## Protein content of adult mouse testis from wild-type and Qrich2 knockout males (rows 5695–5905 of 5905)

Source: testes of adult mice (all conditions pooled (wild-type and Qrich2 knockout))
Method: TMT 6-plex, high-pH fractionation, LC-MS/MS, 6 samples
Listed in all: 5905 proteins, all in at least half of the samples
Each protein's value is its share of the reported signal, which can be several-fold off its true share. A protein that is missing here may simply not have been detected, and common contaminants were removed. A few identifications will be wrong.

| rank | gene | accession | description | share (ppm) |
| --- | --- | --- | --- | --- |
| 5695 | Ripk1 | Q60855 | Receptor-interacting serine/threonine-protein kinase 1 | 7.3 |
| 5696 | Mlkl | Q9D2Y4 | Mixed lineage kinase domain-like protein | 7.3 |
| 5697 | Taf7 | Q9R1C0 | Transcription initiation factor TFIID subunit 7 | 7.3 |
| 5698 | Xlr4a | Q4QQJ8 | X-linked lymphocyte-regulated 4A | 7.3 |
| 5699 | Asb17 | Q8VHP9 | Ankyrin repeat and SOCS box protein 17 | 7.2 |
| 5700 | Sumf2 | Q8BPG6 | Inactive C-alpha-formylglycine-generating enzyme 2 | 7.2 |
| 5701 | Mmtag2 | Q99LX5 | Multiple myeloma tumor-associated protein 2 homolog | 7.2 |
| 5702 | Q91WD4 | Q91WD4 | UPF0415 protein C7orf25 homolog | 7.2 |
| 5703 | Fbxo21 | Q8VDH1 | F-box only protein 21 | 7.2 |
| 5704 | Prss44 | Q402U7 | Serine protease 44 | 7.1 |
| 5705 | Sdc4 | O35988 | Syndecan-4 | 7.1 |
| 5706 | Pola2 | P33611 | DNA polymerase alpha subunit B | 7.1 |
| 5707 | Ccdc38 | Q8CDN8 | Coiled-coil domain-containing protein 38 | 7 |
| 5708 | Gpc1 | Q9QZF2 | Glypican-1 | 7 |
| 5709 | Sirt5 | Q8K2C6 | NAD-dependent protein deacylase sirtuin-5, mitochondrial | 7 |
| 5710 | Ezhip | B1B0V2 | EZH inhibitory protein | 7 |
| 5711 | Actr5 | Q80US4 | Actin-related protein 5 | 7 |
| 5712 | Dph5 | Q9CWQ0 | Diphthine methyl ester synthase | 7 |
| 5713 | Smpd5 | D6MZJ6 | Sphingomyelin phosphodiesterase 5 | 6.9 |
| 5714 | Map2 | P20357 | Microtubule-associated protein 2 | 6.9 |
| 5715 | Osbpl7 | A2A716 | Oxysterol-binding protein | 6.9 |
| 5716 | Mroh4 | H3BLE3 |  | 6.9 |
| 5717 | Mup3 | P04939 | Major urinary protein 3 | 6.8 |
| 5718 | Elmo2 | Q8BHL5 | Engulfment and cell motility protein 2 | 6.8 |
| 5719 | Lin7a | Q8JZS0 | Protein lin-7 homolog A | 6.8 |
| 5720 | Tmem115 | Q9WUH1 | Transmembrane protein 115 | 6.8 |
| 5721 | Prim2 | P33610 | DNA primase large subunit | 6.8 |
| 5722 | Pgap1 | Q3UUQ7 | GPI inositol-deacylase | 6.8 |
| 5723 | Tor2a | Q8R1J9 | Torsin-2A | 6.8 |
| 5724 | Tatdn3 | Q3U1C6 | Putative deoxyribonuclease TATDN3 | 6.8 |
| 5725 | Dapk3 | O54784 | Death-associated protein kinase 3 | 6.8 |
| 5726 | Exosc2 | Q8VBV3 | Exosome complex component RRP4 | 6.7 |
| 5727 | Txndc8 | Q69AB2 | Thioredoxin domain-containing protein 8 | 6.7 |
| 5728 | Jup | Q02257 | Junction plakoglobin | 6.7 |
| 5729 | Mrpl21 | Q9D1N9 | Large ribosomal subunit protein bL21m | 6.7 |
| 5730 | Hspa12b | Q9CZJ2 | Heat shock 70 kDa protein 12B | 6.7 |
| 5731 | Rec8 | Q8C5S7 | Meiotic recombination protein REC8 homolog | 6.6 |
| 5732 | Gtf3c1 | Q8K284 | General transcription factor 3C polypeptide 1 | 6.6 |
| 5733 | Ag2 | Q3UPL5 | Uncharacterized protein C11orf96 homolog | 6.6 |
| 5734 | Cenpq | Q9CPQ5 | Centromere protein Q | 6.6 |
| 5735 | Phykpl | Q8R1K4 | 5-phosphohydroxy-L-lysine phospho-lyase | 6.6 |
| 5736 | Eeig1 | Q78T81 | Early estrogen-induced gene 1 protein | 6.5 |
| 5737 | Tchp | Q3TVW5 | Trichoplein keratin filament-binding protein | 6.5 |
| 5738 | Nek3 | Q9R0A5 | Serine/threonine-protein kinase Nek3 | 6.5 |
| 5739 | H2-Ab1 | P14483 | H-2 class II histocompatibility antigen, A beta chain | 6.5 |
| 5740 | C8b | Q8BH35 | Complement component C8 beta chain | 6.5 |
| 5741 | Mon1a | Q6PDG8 | Vacuolar fusion protein MON1 homolog A | 6.5 |
| 5742 | Dmrtc1c2 | Q14AJ8 | DMRT-like family C1c2 | 6.5 |
| 5743 | N4bp2l2 | Q8JZS6 | NEDD4-binding protein 2-like 2 | 6.5 |
| 5744 | Dpp9 | Q8BVG4 | Dipeptidyl peptidase 9 | 6.4 |
| 5745 | Ctsc | P97821 | Dipeptidyl peptidase 1 | 6.4 |
| 5746 | Kctd10 | Q922M3 | BTB/POZ domain-containing adapter for CUL3-mediated RhoA degradation protein 3 | 6.4 |
| 5747 | Glcci1 | Q8K3I9 | Glucocorticoid-induced transcript 1 protein | 6.4 |
| 5748 | Mrpl28 | Q9D1B9 | Large ribosomal subunit protein bL28m | 6.4 |
| 5749 | Natd1 | Q9DBW3 | Protein NATD1 | 6.4 |
| 5750 | Slc35f2 | Q7TML3 | Solute carrier family 35 member F2 | 6.3 |
| 5751 | 1110065P20Rik | B1ARW8 | Uncharacterized protein C1orf122 homolog | 6.3 |
| 5752 | Timm8a2 | Q4FZG7 | Putative mitochondrial import inner membrane translocase subunit Tim8 A-B | 6.2 |
| 5753 | 1700006A11Rik | B9EHI3 | 1700006A11Rik protein | 6.2 |
| 5754 | Slco6c1 | Q8C0X7 | Solute carrier organic anion transporter family member 6C1 | 6.2 |
| 5755 | Mlst8 | Q9DCJ1 | Target of rapamycin complex subunit LST8 | 6.2 |
| 5756 | Cep63 | Q3UPP8 | Centrosomal protein of 63 kDa | 6.1 |
| 5757 | Vps37b | Q8R0J7 | Vacuolar protein sorting-associated protein 37B | 6.1 |
| 5758 | Commd7 | Q8BG94 | COMM domain-containing protein 7 | 6.1 |
| 5759 | Wars2 | Q9CYK1 | Tryptophan--tRNA ligase, mitochondrial | 6.1 |
| 5760 | Satl1 | Q9D5N8 | Spermidine/spermine N(1)-acetyltransferase-like protein 1 | 6 |
| 5761 | Abca14 | Q6XBG3 | ATP-binding cassette transporter sub-family A member 14 | 6 |
| 5762 | Golim4 | Q8BXA1 | Golgi integral membrane protein 4 | 6 |
| 5763 | Homez | Q80W88 | Homeobox and leucine zipper protein Homez | 6 |
| 5764 | Igsf8 | Q8R366 | Immunoglobulin superfamily member 8 | 6 |
| 5765 | Anp32e | P97822 | Acidic leucine-rich nuclear phosphoprotein 32 family member E | 6 |
| 5766 | Mtm1 | Q9Z2C5 | Myotubularin | 5.9 |
| 5767 | Atp8b3 | Q6UQ17 | Phospholipid-transporting ATPase IK | 5.8 |
| 5768 | Chtf18 | Q8BIW9 | Chromosome transmission fidelity protein 18 homolog | 5.8 |
| 5769 | Pkp4 | Q68FH0 | Plakophilin-4 | 5.7 |
| 5770 | Glb1l2 | Q3UPY5 | Beta-galactosidase-1-like protein 2 | 5.7 |
| 5771 | Ccdc12 | Q8R344 | Coiled-coil domain-containing protein 12 | 5.7 |
| 5772 | Exosc3 | Q7TQK4 | Exosome complex component RRP40 | 5.6 |
| 5773 | Fam13b | Q8K2H3 | Protein FAM13B | 5.6 |
| 5774 | Prkcd | P28867 | Protein kinase C delta type | 5.6 |
| 5775 | Cep57 | Q8CEE0 | Centrosomal protein of 57 kDa | 5.6 |
| 5776 | Timeless | Q9R1X4 | Protein timeless homolog | 5.5 |
| 5777 | Slx4 | Q6P1D7 | Structure-specific endonuclease subunit SLX4 | 5.5 |
| 5778 | Mroh2a | D3Z750 | Maestro heat-like repeat-containing protein family member 2A | 5.5 |
| 5779 | Cyth1 | Q9QX11 | Cytohesin-1 | 5.4 |
| 5780 | Ecm1 | Q61508 | Extracellular matrix protein 1 | 5.4 |
| 5781 | Abcc10 | Q8R4P9 | ATP-binding cassette sub-family C member 10 | 5.4 |
| 5782 | Orai1 | Q8BWG9 | Calcium release-activated calcium channel protein 1 | 5.4 |
| 5783 | Naprt | Q8CC86 | Nicotinate phosphoribosyltransferase | 5.4 |
| 5784 | Slc12a2 | P55012 | Solute carrier family 12 member 2 | 5.4 |
| 5785 | Znfx1 | Q8R151 | NFX1-type zinc finger-containing protein 1 | 5.4 |
| 5786 | Lrrc41 | Q8K1C9 | Leucine-rich repeat-containing protein 41 | 5.3 |
| 5787 | Gbp7 | Q91Z40 | Guanylate-binding protein 7 | 5.3 |
| 5788 | Gde1 | Q9JL56 | Glycerophosphodiester phosphodiesterase 1 | 5.3 |
| 5789 | Ccdc90b | Q8C3X2 | Coiled-coil domain-containing protein 90B, mitochondrial | 5.2 |
| 5790 | Gmpr | Q9DCZ1 | GMP reductase 1 | 5.2 |
| 5791 | Gm8094 | K7N6U8 | Predicted gene 8094 | 5.2 |
| 5792 | Mroh8 | Q3V109 | Uncharacterized protein | 5.1 |
| 5793 | Gnb4 | P29387 | Guanine nucleotide-binding protein subunit beta-4 | 5.1 |
| 5794 | Btd | Q8CIF4 | Biotinidase | 5.1 |
| 5795 | Ptprc | P06800 | Receptor-type tyrosine-protein phosphatase C | 5.1 |
| 5796 | Snrpd1 | P62315 | Small nuclear ribonucleoprotein Sm D1 | 5 |
| 5797 | Marchf11 | Q8CBH7 | E3 ubiquitin-protein ligase MARCHF11 | 5 |
| 5798 | Ankib1 | Q6ZPS6 | Ankyrin repeat and IBR domain-containing protein 1 | 5 |
| 5799 | Atf6b | O35451 | Cyclic AMP-dependent transcription factor ATF-6 beta | 5 |
| 5800 | Irgd | U5NG85 | Interferon gamma inducible protein 47 | 5 |
| 5801 | Mib1 | Q80SY4 | E3 ubiquitin-protein ligase MIB1 | 4.9 |
| 5802 | Pir | Q9D711 | Pirin | 4.9 |
| 5803 | Pex10 | B1AUE5 | Peroxisome biogenesis factor 10 | 4.9 |
| 5804 | Cdkal1 | Q91WE6 | Threonylcarbamoyladenosine tRNA methylthiotransferase | 4.9 |
| 5805 | Atpaf1 | Q811I0 | ATP synthase mitochondrial F1 complex assembly factor 1 | 4.9 |
| 5806 | Ankmy1 | Q8C0W1 | Ankyrin repeat and MYND domain-containing protein 1 | 4.8 |
| 5807 | Tspyl4 | Q8VD63 | Testis-specific Y-encoded-like protein 4 | 4.8 |
| 5808 | Nfx1 | B1AY10 | Transcriptional repressor NF-X1 | 4.8 |
| 5809 | Uevld | Q3U1V6 | Ubiquitin-conjugating enzyme E2 variant 3 | 4.8 |
| 5810 | Klhl22 | Q99JN2 | Kelch-like protein 22 | 4.7 |
| 5811 | Nbn | Q9R207 | Nibrin | 4.7 |
| 5812 | Tor1b | Q9ER41 | Torsin-1B | 4.6 |
| 5813 | Bin1 | O08539 | Myc box-dependent-interacting protein 1 | 4.6 |
| 5814 | Nhej1 | Q3KNJ2 | Non-homologous end-joining factor 1 | 4.6 |
| 5815 | Xpr1 | Q9R031 | Solute carrier family 53 member 1 | 4.6 |
| 5816 | Eurl | Q9D7G4 | Protein EURL homolog | 4.6 |
| 5817 | Kif2b | Q8C0N1 | Kinesin-like protein KIF2B | 4.5 |
| 5818 | Zfc3h1 | B2RT41 | Zinc finger, C3H1-type containing | 4.5 |
| 5819 | Mettl3 | Q8C3P7 | N(6)-adenosine-methyltransferase catalytic subunit METTL3 | 4.4 |
| 5820 | Ndc80 | Q9D0F1 | Kinetochore protein NDC80 homolog | 4.4 |
| 5821 | Epm2aip1 | Q8VEH5 | EPM2A-interacting protein 1 | 4.4 |
| 5822 | Rnase4 | Q9JJH1 | Ribonuclease 4 | 4.4 |
| 5823 | Prom1 | O54990 | Prominin-1 | 4.3 |
| 5824 | Rragc/Rragd | Q99K70 | Ras-related GTP-binding protein C | 4.3 |
| 5825 | CK137956 | B1AYM9 | cDNA sequence CK137956 | 4.3 |
| 5826 | Galc | P54818 | Galactocerebrosidase | 4.3 |
| 5827 | Nip7 | Q9CXK8 | 60S ribosome subunit biogenesis protein NIP7 homolog | 4.2 |
| 5828 | Man1a2 | P39098 | Mannosyl-oligosaccharide 1,2-alpha-mannosidase IB | 4.2 |
| 5829 | Engase | Q8BX80 | Cytosolic endo-beta-N-acetylglucosaminidase | 4.2 |
| 5830 | Zmat2 | Q9CPW7 | Zinc finger matrin-type protein 2 | 4.2 |
| 5831 | Vrk2 | Q8BN21 | Serine/threonine-protein kinase VRK2 | 4.2 |
| 5832 | Zhx3 | Q8C0Q2 | Zinc fingers and homeoboxes protein 3 | 4.1 |
| 5833 | Srbd1 | Q497V5 | S1 RNA-binding domain-containing protein 1 | 4 |
| 5834 | Rsc1a1 | Q9ER99 | Regulatory solute carrier protein family 1 member 1 | 4 |
| 5835 | Exd1 | Q8CDF7 | piRNA biogenesis protein EXD1 | 4 |
| 5836 | Mvb12a | Q78HU3 | Multivesicular body subunit 12A | 4 |
| 5837 | Chlsn | Q9CXL3 | Cholesin | 3.9 |
| 5838 | Rab34 | Q64008 | Ras-related protein Rab-34 | 3.9 |
| 5839 | Slc35a3 | E9Q3V2 | Solute carrier family 35 (UDP-N-acetylglucosamine (UDP-GlcNAc) transporter), member 3 | 3.9 |
| 5840 | Ess2 | O70279 | Splicing factor ESS-2 homolog | 3.7 |
| 5841 | Lrriq1 | Q0P5X1 | Leucine-rich repeat- and IQ domain-containing protein 1 | 3.6 |
| 5842 | Smcr8 | Q3UMB5 | Guanine nucleotide exchange protein SMCR8 | 3.6 |
| 5843 | Dnajc5b | Q9CQ94 | DnaJ homolog subfamily C member 5B | 3.6 |
| 5844 | Plekha8 | Q80W71 | Pleckstrin homology domain-containing family A member 8 | 3.5 |
| 5845 | Itpkb | B2RXC2 | Kinase | 3.5 |
| 5846 | Heatr5a | Q5PRF0 | HEAT repeat-containing protein 5A | 3.5 |
| 5847 | Rrp9 | Q91WM3 | U3 small nucleolar RNA-interacting protein 2 | 3.5 |
| 5848 | Lin28a | Q8K3Y3 | Protein lin-28 homolog A | 3.5 |
| 5849 | Ap4e1 | Q80V94 | AP-4 complex subunit epsilon-1 | 3.5 |
| 5850 | Smg5 | Q6ZPY2 | Nonsense-mediated mRNA decay factor SMG5 | 3.5 |
| 5851 | Taf7l | Q9D3R9 | Transcription initiation factor TFIID subunit 7-like | 3.4 |
| 5852 | Golga7 | Q91W53 | Golgin subfamily A member 7 | 3.4 |
| 5853 | Ciao3 | Q7TMW6 | Cytosolic iron-sulfur assembly component 3 | 3.4 |
| 5854 | Tmlhe | Q91ZE0 | Trimethyllysine dioxygenase, mitochondrial | 3.4 |
| 5855 | Timm17b | Q9Z0V7 | Mitochondrial import inner membrane translocase subunit Tim17-B | 3.4 |
| 5856 | Nsl1 | Q8K305 | Kinetochore-associated protein NSL1 homolog | 3.4 |
| 5857 | Wdr36 | Q3TA68 | WD repeat domain 36 | 3.3 |
| 5858 | Pdxp | P60487 | Chronophin | 3.3 |
| 5859 | Neurl4 | Q5NCX5 | Neuralized-like protein 4 | 3.3 |
| 5860 | Mcee | Q9D1I5 | Methylmalonyl-CoA epimerase, mitochondrial | 3.3 |
| 5861 | Nutm1 | Q8BHP2 | NUT family member 1 | 3.2 |
| 5862 | Mtif2 | Q91YJ5 | Translation initiation factor IF-2, mitochondrial | 3.2 |
| 5863 | Dusp23 | Q6NT99 | Dual specificity protein phosphatase 23 | 3.1 |
| 5864 | Chd5 | A2A8L1 | Chromodomain-helicase-DNA-binding protein 5 | 3.1 |
| 5865 | Igk | I6L958 | Igk protein | 3.1 |
| 5866 | Usp9y | F8VPU6 | Ubiquitin carboxyl-terminal hydrolase 9Y | 3.1 |
| 5867 | Kalrn | A2CG49 | Kalirin | 3 |
| 5868 | Exosc4 | Q921I9 | Exosome complex component RRP41 | 3 |
| 5869 | Tmco3 | Q8BH01 | Transmembrane and coiled-coil domain-containing protein 3 | 3 |
| 5870 | Cpeb3 | Q7TN99 | Cytoplasmic polyadenylation element-binding protein 3 | 3 |
| 5871 | Tbrg4 | Q91YM4 | FAST kinase domain-containing protein 4 | 2.9 |
| 5872 | Iigp1 | Q9QZ85 | Interferon-inducible GTPase 1 | 2.8 |
| 5873 | Rapgef1 | Q91ZZ2 | CRK SH3-binding GNRP | 2.7 |
| 5874 | Paxbp1 | P58501 | PAX3- and PAX7-binding protein 1 | 2.7 |
| 5875 | Cspp1 | B2RX88 | Centrosome and spindle pole associated protein 1 | 2.7 |
| 5876 | Kif20a | P97329 | Kinesin-like protein KIF20A | 2.7 |
| 5877 | Rpp40 | Q8R1F9 | Ribonuclease P protein subunit p40 | 2.6 |
| 5878 | Mrps18b | Q99N84 | Small ribosomal subunit protein mS40 | 2.6 |
| 5879 | Elp4 | Q9ER73 | Elongator complex protein 4 | 2.5 |
| 5880 | Cfap54 | Q8C6S9 | Cilia- and flagella-associated protein 54 | 2.5 |
| 5881 | Brcc3 | P46737 | Lys-63-specific deubiquitinase BRCC36 | 2.5 |
| 5882 | Lgals3bp | Q07797 | Galectin-3-binding protein | 2.4 |
| 5883 | Mrpl44 | Q9CY73 | Large ribosomal subunit protein mL44 | 2.4 |
| 5884 | Mcm3ap | Q9WUU9 | Germinal-center associated nuclear protein | 2.4 |
| 5885 | Flot1 | O08917 | Flotillin-1 | 2.3 |
| 5886 | Med24 | Q99K74 | Mediator of RNA polymerase II transcription subunit 24 | 2.3 |
| 5887 | Acap2 | Q6ZQK5 | Arf-GAP with coiled-coil, ANK repeat and PH domain-containing protein 2 | 2.3 |
| 5888 | Clip4 | Q8CI96 | CAP-Gly domain-containing linker protein 4 | 2.2 |
| 5889 | Stat5b/Stat5a | P42232 | Signal transducer and activator of transcription 5B | 2.1 |
| 5890 | Lin52 | Q8CD94 | Protein lin-52 homolog | 2.1 |
| 5891 | Pla2g10 | Q9QXX3 | Group 10 secretory phospholipase A2 | 2 |
| 5892 | Aar2 | Q9D2V5 | Protein AAR2 homolog | 2 |
| 5893 | Pih1d2 | Q8CHR9 | PIH1 domain-containing protein 2 | 1.9 |
| 5894 | Wdr46 | Q9Z0H1 | WD repeat-containing protein 46 | 1.9 |
| 5895 | Clic6 | Q8BHB9 | Chloride intracellular channel protein 6 | 1.9 |
| 5896 | Nxf3 | Q4ZGD9 | Tip-associated protein | 1.9 |
| 5897 | Znf185 | Q62394 | Zinc finger protein 185 | 1.9 |
| 5898 | Otud7b | B2RUR8 | OTU domain-containing protein 7B | 1.8 |
| 5899 | Hycc1 | Q6P9N1 | Hyccin | 1.8 |
| 5900 | Haspin | Q9Z0R0 | Serine/threonine-protein kinase haspin | 1.7 |
| 5901 | Fam229a | B2KGE5 | Protein FAM229A | 1.7 |
| 5902 | Gpam | Q61586 | Glycerol-3-phosphate acyltransferase 1, mitochondrial | 1.3 |
| 5903 | Axl | Q00993 | Tyrosine-protein kinase receptor UFO | 1 |
| 5904 | Cchcr1 | Q8K2I2 | Coiled-coil alpha-helical rod protein 1 | 1 |
| 5905 | Fem1b | Q9Z2G0 | Protein fem-1 homolog B | 0.79 |